# Pseudomonas aeruginosa PA3647 (Skp-like protein) [Q9HXY5]

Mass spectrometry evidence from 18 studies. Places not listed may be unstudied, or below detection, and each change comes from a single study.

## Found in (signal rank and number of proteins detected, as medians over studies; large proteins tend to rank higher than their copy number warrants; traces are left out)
• intracellular in epithelial cells (Pseudomonas aeruginosa with Homo sapiens) [no. 230 of 4200 (1 study)]
• cultured cells (Pseudomonas aeruginosa with Pseudomonas phage WCHPA-P1) [no. 230 of 3400 (1 study)]
• cultured cells [no. 290 of 2300 (13 studies, middle half 190 to 410)]
• cultured cells (Pseudomonas aeruginosa with Pseudomonas phage phiKZ) [no. 350 of 3000 (2 studies, 170 to 520)]

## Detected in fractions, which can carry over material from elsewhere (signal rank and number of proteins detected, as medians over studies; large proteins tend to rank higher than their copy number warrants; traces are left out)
• cultured cells, cell surface [no. 90 of 930 (1 study)]
• cultured cells, membranes [no. 200 of 3600 (1 study)]
• cultured cells, soluble fraction [no. 190 of 2200 (1 study)]